# pcp-2 Prolyl Carboxy Peptidase like, Caenorhabditis elegans

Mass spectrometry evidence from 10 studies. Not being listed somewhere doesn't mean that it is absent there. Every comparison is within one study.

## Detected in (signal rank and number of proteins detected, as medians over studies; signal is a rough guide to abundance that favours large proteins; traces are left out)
intestine [rank 350 of 2100 (1 study)]
young adult [rank 2200 of 5200 (2 studies, 1300 to 3100)]
whole animal [rank 2300 of 4700 (2 studies, 1800 to 2800)]
whole body [rank 2900 of 5100 (4 studies, 1600 to 3400)]

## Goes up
young adult Caenorhabditis elegans worms | vhl-1(ok161) mutant vs wild type | 16x (n=3)

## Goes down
whole adult C. elegans worms | day 5 vs day 1 of adulthood, wild type | 1.5x (n=4)
whole adult C. elegans worms | day 15 vs day 1 of adulthood, wild type | 2.3x (n=4)
whole adult Caenorhabditis elegans worms fed E. coli HT115 | adult day 12 vs adult day 2, both control RNAi | 2.2x (n=5)

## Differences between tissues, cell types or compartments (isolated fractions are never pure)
Caenorhabditis elegans | gonad vs intestine, single-worm tissue | quantified only in intestine, 1 worm (n=6)
Caenorhabditis elegans | gonad vs intestine, tissue pooled from five worms | quantified only in intestine, 5 worms (n=4)